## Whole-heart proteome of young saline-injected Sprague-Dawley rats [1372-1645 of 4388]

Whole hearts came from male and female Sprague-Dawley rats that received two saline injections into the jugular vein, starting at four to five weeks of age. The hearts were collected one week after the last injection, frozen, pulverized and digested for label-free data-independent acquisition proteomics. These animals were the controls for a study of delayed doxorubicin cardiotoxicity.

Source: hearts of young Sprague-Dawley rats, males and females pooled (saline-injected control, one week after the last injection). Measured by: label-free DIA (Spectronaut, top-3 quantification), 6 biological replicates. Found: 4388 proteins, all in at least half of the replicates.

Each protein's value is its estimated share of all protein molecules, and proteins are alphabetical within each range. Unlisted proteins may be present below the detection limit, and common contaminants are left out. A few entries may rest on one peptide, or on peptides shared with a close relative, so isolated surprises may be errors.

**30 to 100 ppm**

| symbol | accession | name |
| --- | --- | --- |
| A1bgl1 | F1LYQ4 | Alpha-1-B glycoprotein like 1 |
| A4D0F6 | A4D0F6 | Serine/threonine-protein kinase WNK4 |
| Aarsd1 | Q5XI97 | Alanyl-tRNA editing protein Aarsd1 |
| Abcc3 | A0A0G2JU97 | ATP binding cassette subfamily C member 3 |
| Abhd10 | B1WBW9 | Palmitoyl-protein thioesterase ABHD10, mitochondrial |
| Abhd11 | D3ZXK4 | sn-1-specific diacylglycerol lipase ABHD11 |
| Acacb | A0A0G2K1F2 | acetyl-CoA carboxylase |
| Acsf3 | D3ZUX7 | Acyl-CoA synthetase family member 3 |
| Acss2 | G3V9U0 | Propionate--CoA ligase |
| Actn1 | Q6GMN8 | F-actin cross-linking protein |
| Actr3b | F1LY09 | Actin related protein 3B |
| Ada | Q920P6 | Adenosine deaminase |
| Adipoq | A0A0G2K845 |  |
| Afg1l | Q32PX9 | AFG1-like ATPase |
| Agt | P01015 | Angiotensinogen |
| Ahcyl1 | B5DFN2 | S-adenosylhomocysteine hydrolase-like protein 1 |
| Ahsa1 | B0BN63 | Activator of 90 kDa heat shock protein ATPase homolog 1 |
| Akap2 | F1LPQ9 |  |
| Ankrd1 | Q8R560 | Ankyrin repeat domain-containing protein 1 |
| Anp32b | Q9EST6 | Acidic leucine-rich nuclear phosphoprotein 32 family member B |
| Anp32e | Q5XIE0 | Acidic leucine-rich nuclear phosphoprotein 32 family member E |
| Anxa7 | Q6IRJ7 | Annexin |
| Ap2a1 | D3ZUY8 | AP-2 complex subunit alpha |
| Ap2a2 | P18484 | AP-2 complex subunit alpha-2 |
| Apoc2 | G3V8D4 | Apolipoprotein C-II |
| Apoc3 | A0A0G2K8Q1 |  |
| Aqp1 | P29975 | Aquaporin-1 |
| Arcn1 | Q66H80 | Coatomer subunit delta |
| Armt1 | Q6AYT5 | Damage-control phosphatase ARMT1 |
| Asmtl | D4AA35 | Acetylserotonin O-methyltransferase-like |
| Atad3a | Q3KRE0 | ATPase family AAA domain-containing protein 3A |
| Atp6v1b2 | P62815 | V-type proton ATPase subunit B, brain isoform |
| Atp6v1e1 | G3V7L8 | ATPase H+ transporting V1 subunit E1 |
| Atxn10 | Q9ER24 | Ataxin-10 |
| Bag6 | Q6MG49 | Large proline-rich protein BAG6 |
| Bcam | Q9ESS6 | Basal cell adhesion molecule |
| Bcs1l | Q5XIM0 |  |
| Bphl | Q3B8N9 | Biphenyl hydrolase-like (Serine hydrolase) |
| Camk2g | P11730 | Calcium/calmodulin-dependent protein kinase type II subunit gamma |
| Canx | P35565 | Calnexin |
| Cav2 | Q2IBC5 | Caveolin-2 |
| Cav3 | P51638 | Caveolin-3 |
| Ccdc177 | D4A8V2 | Coiled-coil domain containing 177 |
| Ccdc191 | A0A0G2JUG8 | Coiled-coil domain containing 191 |
| Cd34 | B1PLB1 | CD34 antigen isoform 2 |
| Cmtr1 | Q5U2Z5 | Cap-specific mRNA (nucleoside-2'-O-)-methyltransferase 1 |
| Coa3 | D3Z9I1 | Cytochrome c oxidase assembly factor 3 |
| Coasy | Q5XIA5 | Bifunctional coenzyme A synthase |
| Col4a2 | F1M6Q3 | Collagen type IV alpha 2 chain |
| Coro1a | Q91ZN1 | Coronin-1A |
| Cotl1 | B0BNA5 | Coactosin-like protein |
| Cryl1 | Q811X6 | Lambda-crystallin homolog |
| Csnk2b | Q68G11 | Casein kinase II subunit beta |
| Ctnna3 | F1M4I1 |  |
| Cyct | P10715 | Cytochrome c, testis-specific |
| Cygb | Q921A4 | Cytoglobin |
| Cyth2 | P63035 | Cytohesin-2 |
| D3ZEP5 | D3ZEP5 |  |
| Dbnl | Q9JHL4 | Drebrin-like protein |
| Dctn1 | D4A8U7 | Dynactin subunit 1 |
| Dctn3 | D4A1B8 | Dynactin 3-like 1 |
| Ddx1 | Q641Y8 | ATP-dependent RNA helicase DDX1 |
| Dhx9 | D4A9D6 | RNA helicase |
| Dmac2l | Q5XIM4 | ATP synthase subunit s, mitochondrial |
| Dnaja2 | Q5M9H7 | DnaJ homolog subfamily A member 2 |
| Dnajb6 | Q6AYU3 | DnaJ homolog subfamily B member 6 |
| Dnph1 | O35820 | 5-hydroxymethyl-dUMP N-hydrolase |
| Dusp3 | A0A0G2K3I9 | Dual specificity protein phosphatase |
| Ehd3 | Q8R491 | EH domain-containing protein 3 |
| Eif1 | B0K008 | Eukaryotic translation initiation factor 1 |
| Eif2s2 | Q6P685 |  |
| Eif4g1 | D3ZU13 | Eukaryotic translation initiation factor 4 gamma 1 |
| Eif6 | A0A0G2K110 | Eukaryotic translation initiation factor 6 |
| Eml1 | Q4V8C3 | Echinoderm microtubule-associated protein-like 1 |
| Eml2 | Q6P6T4 | Echinoderm microtubule-associated protein-like 2 |
| Epb41l2 | D3ZM69 | Erythrocyte membrane protein band 4.1-like 2 |
| Epm2aip1 | F1M471 | EPM2A interacting protein 1 |
| Eps15l1 | A0A0G2QC53 | Epidermal growth factor receptor pathway substrate 15-like 1 |
| Fahd2a | B2RYW9 | Oxaloacetate tautomerase Fahd2a, mitochondrial |
| Fam114a2 | D3ZC89 | Family with sequence similarity 114, member A2 |
| Farsa | Q505J8 | Phenylalanine--tRNA ligase alpha subunit |
| Fermt3 | B2GVB9 | FERM domain containing kindlin 3 |
| Fgf1 | P61149 | Fibroblast growth factor 1 |
| Flii | Q5RKI5 | Protein flightless-1 homolog |
| Flot2 | Q9Z2S9 | Flotillin-2 |
| Fmod | P50609 | Fibromodulin |
| Frmd4b | F1LZB7 | FERM domain containing 4B |
| Fubp1 | A0A140TAJ3 | Far upstream element binding protein 1 |
| Fus | Q5PQK2 | Fus RNA binding protein |
| Ganab | D3ZAN3 | Glucosidase II alpha subunit |
| Gbp1 | D3ZKU6 | Guanylate binding protein 1 |
| Get3 | G3V9T7 | ATPase Get3 |
| Gimap4 | Q0R3X4 | GIMAP4 |
| Gja1 | P08050 | Gap junction alpha-1 protein |
| Gmfb | Q63228 | Glia maturation factor beta |
| Gmps | Q4V7C6 | GMP synthase [glutamine-hydrolyzing] |
| Gnai2 | Q45QN0 |  |
| Gorasp2 | F6T071 | Golgi reassembly stacking protein 2 |
| Grhpr | B0BN46 | Glyoxylate reductase/hydroxypyruvate reductase |
| Grtp1 | Q6TXE7 |  |
| Gys2 | D4A5K9 | Glycogen [starch] synthase |
| Hagh | F1LQI1 | Hydroxyacylglutathione hydrolase, mitochondrial |
| Hbq1 | D4A021 |  |
| Hccs | D3ZL85 | Holocytochrome c-type synthase |
| Hdgfl3 | Q923W4 | Hepatoma-derived growth factor-related protein 3 |
| Hnrnpdl | A0A0G2KAZ7 | Heterogeneous nuclear ribonucleoprotein D-like |
| Hnrnpf | Q794E4 | Heterogeneous nuclear ribonucleoprotein F |
| Hnrnph2 | Q6AY09 | Heterogeneous nuclear ribonucleoprotein H2 |
| Hnrnpul2 | D4ABT8 | Heterogeneous nuclear ribonucleoprotein U-like 2 |
| Iah1 | Q711G3 | Isoamyl acetate-hydrolyzing esterase 1 homolog |
| Iba57 | D4ADG2 | Iron-sulfur cluster assembly factor IBA57, mitochondrial |
| Igkvl15 | D3ZYE2 | Immunoglobulin kappa variable like 15 |
| Iqgap1 | G3V7Q7 |  |
| Khdrbs1 | Q91V33 | KH domain-containing, RNA-binding, signal transduction-associated protein 1 |
| Klc1 | A0A140TAB3 | Kinesin light chain |
| Kras | P08644 | GTPase KRas |
| Lamtor3 | Q5U204 | Ragulator complex protein LAMTOR3 |
| Lcp1 | Q5XI38 | Lymphocyte cytosolic protein 1 |
| Lcp1 | A0A0G2K014 |  |
| Lipe | G3V8R5 | Hormone-sensitive lipase |
| LOC134486654 | D3Z9G3 | 60S ribosomal protein L21 |
| Lpl | Q06000 | Lipoprotein lipase |
| Lzic | Q5PQN7 | Protein LZIC |
| M0RC23 | M0RC23 |  |
| Mapk1 | P63086 | Mitogen-activated protein kinase 1 |
| Mapre1 | Q66HR2 | Microtubule-associated protein RP/EB family member 1 |
| Mapre3 | Q5XIT1 | Microtubule-associated protein RP/EB family member 3 |
| Mavs | Q66HG9 | Mitochondrial antiviral-signaling protein |
| Mfap5 | D3ZJB1 | Microfibril associated protein 5 |
| Micos10 | B2RYW8 | MICOS complex subunit Mic10 |
| Mmrn2 | D4ABX6 | Multimerin-2 |
| Mpp1 | Q6F6B2 | 55 kDa erythrocyte membrane protein |
| Mrpl17 | Q6PDW6 | Large ribosomal subunit protein bL17m |
| Mrpl22 | P0C2C0 | Large ribosomal subunit protein uL22m |
| Mrpl43 | D3ZXF8 | Large ribosomal subunit protein mL43 |
| Mrpl45 | D4A104 | Large ribosomal subunit protein mL45 |
| Mrps23 | D3ZIN7 | Small ribosomal subunit protein mS23 |
| Mtres1 | M0R7R2 | Mitochondrial transcription rescue factor 1 |
| Myo18a | A0A0G2JY08 | Myosin XVIIIa |
| Nans | B1WC26 | N-acetylneuraminate-9-phosphate synthase |
| Napa | P54921 | Alpha-soluble NSF attachment protein |
| Napsa | Q9QX71 |  |
| Nceh1 | B2GV54 | Neutral cholesterol ester hydrolase 1 |
| Nedd4 | A0A0G2K0B4 | E3 ubiquitin-protein ligase |
| Nedd4l | F1LRN8 | HECT-type E3 ubiquitin transferase |
| Nfs1 | Q3MHT2 | Cysteine desulfurase |
| Nfu1 | D3ZA85 | NFU1 iron-sulfur cluster scaffold homolog, mitochondrial |
| Nme1 | Q05982 | Nucleoside diphosphate kinase A |
| Nmnat3 | F7F588 | Nicotinamide-nucleotide adenylyltransferase |
| Npepl1 | D4A3E2 | Aminopeptidase-like 1 |
| Nploc4 | Q9ES54 | Nuclear protein localization protein 4 homolog |
| Npm1 | P13084 | Nucleophosmin |
| Npy | F2W8A6 | Neuropeptide Y |
| Nsf | Q9QUL6 | Vesicle-fusing ATPase |
| Nudt15 | D3ZKQ0 |  |
| Nudt2 | Q6PEC0 | Bis(5'-nucleosyl)-tetraphosphatase [asymmetrical] |
| Nudt8 | D3ZEH6 |  |
| Obsl1 | D3ZZ80 | Obscurin-like protein 1 |
| Otub1 | B2RYG6 | Ubiquitin thioesterase OTUB1 |
| Oxsm | G3V6R7 | 3-oxoacyl-[acyl-carrier-protein] synthase, mitochondrial |
| Oxsr1 | D3ZUC9 | Serine/threonine-protein kinase OSR1 |
| Pabpc1 | Q9EPH8 | Polyadenylate-binding protein 1 |
| Pak2 | Q64303 | Serine/threonine-protein kinase PAK 2 |
| Palld | F1M265 |  |
| Parp3 | Q5U2U3 |  |
| Parva | Q9HB97 | Alpha-parvin |
| Parva | G3V818 |  |
| Parvb | D3ZKG5 | Parvin, beta |
| Pcbp3 | Q6AY48 | Poly(RC) binding protein 3 |
| Pdcd5 | D4ADF5 | Programmed cell death protein 5 |
| Pdf | F1LVY9 | Peptide deformylase |
| Pdpr | D3ZXA6 | Pyruvate dehydrogenase phosphatase regulatory subunit, mitochondrial |
| Pea15 | Q5U318 | Astrocytic phosphoprotein PEA-15 |
| Pitpnb | D3ZCD4 | Phosphatidylinositol transfer protein beta isoform |
| Pitrm1 | A0A0G2K6D5 | Presequence protease, mitochondrial |
| Plaa | P54319 | Phospholipase A-2-activating protein |
| Plbd1 | Q5U2V4 | Phospholipase B-like 1 |
| Plp2 | Q6P742 | Proteolipid protein 2 |
| Pls3 | F1LPK7 | Plastin-3 |
| Pnkd | F1M1E4 | PNKD metallo-beta-lactamase domain containing |
| Poldip2 | E9PT51 | Polymerase delta-interacting protein 2 |
| Pon1 | P55159 | Serum paraoxonase/arylesterase 1 |
| Popdc1 | Q3BCU4 | Popeye domain-containing protein 1 |
| Postn | D3ZAF5 |  |
| Ppid | Q6DGG0 | Peptidyl-prolyl cis-trans isomerase D |
| Ppidl1 | M0RB67 | peptidylprolyl isomerase |
| Ppm1a | A0A0H2UHE5 | Protein phosphatase 1A |
| Ppm1f | B2RYP5 | Protein phosphatase 1F |
| Ppp2r5a | D3ZDI7 | Serine/threonine-protein phosphatase 2A 56 kDa regulatory subunit |
| Ppp5c | P53042 | Serine/threonine-protein phosphatase 5 |
| Prmt1 | Q63009 | Protein arginine N-methyltransferase 1 |
| Psma2 | P17220 | Proteasome subunit alpha type-2 |
| Psmd6 | Q6PCT9 | 26S proteasome non-ATPase regulatory subunit 6 |
| Psmd7 | D4AEH3 | Proteasome 26S subunit, non-ATPase 7 |
| Psme4 | A0A0G2K9R9 | Proteasome activator complex subunit 4 |
| Ptbp1 | Q00438 | Polypyrimidine tract-binding protein 1 |
| Ptcd3 | D3ZGM1 | Small ribosomal subunit protein mS39 |
| Pter | Q63530 | N-acetyltaurine hydrolase |
| Ptgr3 | D4A264 | 15-oxoprostaglandin 13-reductase |
| Pura | F1LPS8 |  |
| Rab1b | G3V6H0 | small monomeric GTPase |
| Rab21 | Q6AXT5 | Ras-related protein Rab-21 |
| Rab7a | P09527 | Ras-related protein Rab-7a |
| Rabggta | Q08602 | Geranylgeranyl transferase type-2 subunit alpha |
| Rac1 | Q6RUV5 | Ras-related C3 botulinum toxin substrate 1 |
| Raly | E9PTI6 | RALY heterogeneous nuclear ribonucleoprotein |
| Ranbp1 | D4A2G9 | RAN binding protein 1 |
| Rbp4 | P04916 | Retinol-binding protein 4 |
| Rdx | E9PT65 | Radixin |
| Rgs6 | A0A0G2JUG4 | Regulator of G-protein signaling 6 |
| Rhoc | A0A0G2K6E0 |  |
| Rhot1 | A0A0G2K777 | Ras homolog gene family member T1 |
| Rnf7 | D3Z8P1 | cullin-RING-type E3 NEDD8 transferase |
| Rpl13a | P35427 | Large ribosomal subunit protein uL13 |
| Rpl3 | P21531 | Large ribosomal subunit protein uL3 |
| Rpl32 | P62912 | Large ribosomal subunit protein eL32 |
| Rpl32l3 | D4A412 | Ribosomal protein L32 like 3 |
| Rpn1 | P07153 | Dolichyl-diphosphooligosaccharide--protein glycosyltransferase subunit 1 |
| Rps15a-ps9 | A0A0G2K6I0 | Small ribosomal subunit protein uS8 |
| Rps21 | A0A0G2JXC3 | Small ribosomal subunit protein eS21 |
| Rps23l1 | D4A9Q3 | Small ribosomal subunit protein uS12 |
| Rps24 | A0A0H2UHH9 | 40S ribosomal protein S24 |
| Rps26 | P62856 | Small ribosomal subunit protein eS26 |
| Rps26-ps13 | A0A0G2K743 | 40S ribosomal protein S26 |
| Rras2 | Q5BJU0 | RAS related 2 |
| S100a11 | Q6B345 | Protein S100-A11 |
| Safb | A0A0G2JZI0 | Scaffold attachment factor B |
| Sars1 | A0A0G2JZG7 | Serine--tRNA ligase, cytoplasmic |
| Scrn3 | A0A0G2K189 | Secernin 3 |
| Sec13 | Q5XFW8 | Protein SEC13 homolog |
| Sec23a | A0A0G2JZM2 | Protein transport protein SEC23 |
| Sec24c | A0A0G2JZF0 | SEC24 homolog C, COPII coat complex component |
| Septin11 | A0A0G2JUL7 | Septin |
| Septin6 | A0A0U1RRT8 | Septin |
| Serpind1 | A0A0G2K8K3 | Serpin family D member 1 |
| Serpinf2 | F7FHF3 | Serpin family F member 2 |
| Set | Q63945 | Protein SET |
| Sfpq | A0A0G2K8K0 |  |
| Sh3kbp1 | A0A0H2UHD8 | SH3 domain-containing kinase-binding protein 1 |
| Shmt2 | Q5U3Z7 | Serine hydroxymethyltransferase |
| Si | P23739 | Sucrase-isomaltase, intestinal |
| Sirt3 | C6ZII9 | NAD-dependent protein deacetylase |
| Slc16a1 | P53987 | Monocarboxylate transporter 1 |
| Snd1 | Q66X93 | Staphylococcal nuclease domain-containing protein 1 |
| Snrnp70 | B2RZ74 |  |
| Snrpf | D4AAT4 | Small nuclear ribonucleoprotein F |
| Snx2 | B2RYP4 | Sorting nexin-2 |
| Snx3 | Q5U211 | Sorting nexin-3 |
| Sorbs3 | Q5XIL4 |  |
| Sparc | P16975 | SPARC |
| Spta1 | D4A678 | Spectrin alpha chain, erythrocytic 1 |
| Strn3 | E9PT82 | Striatin-3 |
| Stx12 | A0A0G2JVB6 | Syntaxin-12 |
| Sult1a1 | P17988 | Sulfotransferase 1A1 |
| Surf4 | Q7TP91 | Surfeit locus protein 1 |
| Swap70 | D3ZRE7 | Switching B-cell complex subunit SWAP70 |
| Taco1 | B2RYT9 | Translational activator of cytochrome c oxidase 1 |
| Tgfb1i1 | Q99PD6 | Transforming growth factor beta-1-induced transcript 1 protein |
| Tgfbi | D4A8G5 | Transforming growth factor-beta-induced protein ig-h3 |
| Timm21 | Q5U2X7 | Mitochondrial import inner membrane translocase subunit Tim21 |
| Tmem11 | A0A0G2JUS7 | Transmembrane protein 11 |
| Tpd52l2 | Q6PCT3 | Tumor protein D54 |
| Tsen15 | D3ZFW1 | tRNA splicing endonuclease subunit 15 |
| Tsn | A0A1B0GWQ7 | Translin |
| Tuba8 | Q6AY56 | Tubulin alpha-8 chain |
| U2af2 | F2Z3T9 | Splicing factor U2AF subunit |
| Ube2a | A0A0G2K8F7 | Ubiquitin-conjugating enzyme E2A |
| Ube2v2 | Q7M767 | Ubiquitin-conjugating enzyme E2 variant 2 |
| Ufc1 | Q6BBI8 | Ubiquitin-fold modifier-conjugating enzyme 1 |
| Ufm1 | Q5BJP3 | Ubiquitin-fold modifier 1 |
| Vta1 | A0A096MKH2 | Vesicle trafficking 1 |
| Wbp2 | G3V721 | WW domain binding protein 2 |
| Xirp1 | D4ABA9 | Xin actin-binding repeat containing 1 |
| Xpo1 | Q80U96 | Exportin-1 |